# Filaggrin (FLG), Homo sapiens

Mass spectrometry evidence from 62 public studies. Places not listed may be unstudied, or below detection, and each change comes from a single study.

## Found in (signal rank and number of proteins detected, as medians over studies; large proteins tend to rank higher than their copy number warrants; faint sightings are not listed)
  stratum corneum  #10 of 1800 (2 studies, 1 to 20)
  epidermis  #13 of 1000 (5 studies, 1 to 880)
  sweat  #12 of 920 (2 studies, 11 to 14)
  inner foreskin  #14 of 580 (1 study)
  outer foreskin  #18 of 600 (1 study)
  organotypic epidermis  #91 of 6700 (1 study)
  fingerprint skin  #10 of 57 (1 study)
  skin  #63 of 1700 (13 studies, middle half 22 to 140)
  dermal interstitial fluid  #71 of 1300 (1 study)
  melanoma  #200 of 6100 (2 studies, 180 to 230)
  skin epidermis  #49 of 240 (1 study)
  saliva (microbial community with Homo sapiens)  #120 of 1100 (1 study)
  ocular surface  #200 of 1600 (1 study)
  anus  #260 of 2600 (1 study)
  cervix  #120 of 460 (1 study)
  dental plaque (microbial community with Homo sapiens)  #360 of 2500 (1 study)
  vagina (microbial community with Homo sapiens)  #210 of 520 (1 study)
  skin dermal-epidermal junction  #340 of 920 (1 study)
  saliva  #370 of 790 (5 studies, 150 to 630)
  buccal epithelial cells  #310 of 440 (1 study)
  head and neck squamous cell carcinoma tumor  #1700 of 9200 (1 study)
  wound fluid  #500 of 750 (1 study)
  melanoma tumor  #950 of 2700 (1 study)
  HaCaT cells  #1300 of 3900 (3 studies, 580 to 1900)
  skin organoid epidermis  #1700 of 7100 (1 study)
  esophagus  #1300 of 3400 (3 studies, 360 to 1900)
  municipal wastewater influent (microbial community with Homo sapiens)  #2100 of 9000 (1 study)
  ovary  #1100 of 2300 (1 study)
  sputum  #990 of 1900 (2 studies, 860 to 1100)
  gingival crevicular fluid (Homo sapiens with microbial community)  #1100 of 2500 (1 study)
  tumor interstitial fluid  #1500 of 2200 (1 study)

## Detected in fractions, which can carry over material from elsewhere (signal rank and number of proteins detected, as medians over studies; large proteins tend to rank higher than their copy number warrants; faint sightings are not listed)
  skin, cellular extract  #17 of 1500 (1 study)
  skin, soluble ECM extract  #14 of 700 (1 study)
  skin, amyloid fibril extract  #73 of 1900 (1 study)
  wound fluid, peptides below 30 kDa  #24 of 110 (1 study)
  wound fluid, peptide fraction (<30 kDa filtrate)  #120 of 840 (1 study)

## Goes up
  toxic epidermal necrolysis vs healthy skin — pan-cytokeratin-positive keratinocytes laser-microdissected from FFPE skin biopsies of people — 3.5x (n=5)

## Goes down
  active eosinophilic esophagitis vs controls without active disease — esophageal biopsies from people — 6.4x (n=15)
  TNF-α (10 ng/ml) vs untreated — human HaCaT keratinocytes — 1.6x (n=6)
  lesional psoriasis skin vs healthy control skin — laser-microdissected inner epidermis (excluding stratum corneum) of human skin biopsies — 5.1x (n=8)
  psoriatic lesional skin vs healthy skin — skin biopsies of human volunteers and psoriasis patients — 3.1x (n=5)

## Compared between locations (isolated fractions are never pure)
  dermal interstitial fluid vs blood plasma — Homo sapiens — 48x higher (n=5)
  red blood cells vs dermal interstitial fluid — Homo sapiens — 75x lower (n=5)

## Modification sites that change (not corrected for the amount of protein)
  S1764 phosphorylation (P20930): 10% serum (10 min) vs untreated — human HaCaT cells — 3.2x higher (n=4)
  S2413 phosphorylation (P20930): 10% serum (10 min) vs untreated — human HaCaT cells — 3.2x higher (n=4)
  S2453 phosphorylation (P20930): 10% serum (10 min) vs untreated — human HaCaT cells — 12x lower (n=4)
  S2455 phosphorylation (P20930): 10% serum (10 min) vs untreated — human HaCaT cells — 20x lower (n=4)
  S3385 phosphorylation (P20930): 10% serum (10 min) vs untreated — human HaCaT cells — 3x higher (n=4)
  S3709 phosphorylation (P20930): 10% serum (10 min) vs untreated — human HaCaT cells — 2.8x higher (n=4)
  S4052 phosphorylation (P20930): 10% serum (10 min) vs untreated — human HaCaT cells — 100x higher (n=4)
  S790 phosphorylation (P20930): 10% serum (10 min) vs untreated — human HaCaT cells — 3.2x higher (n=4)
  S792 phosphorylation (P20930): 10% serum (10 min) vs untreated — human HaCaT cells — 2.3x higher (n=4)
  T1488 phosphorylation (P20930): 10% serum (10 min) vs untreated — human HaCaT cells — 7.3x higher (n=4)
  T2461 phosphorylation (P20930): 10% serum (10 min) vs untreated — human HaCaT cells — 6.6x higher (n=4)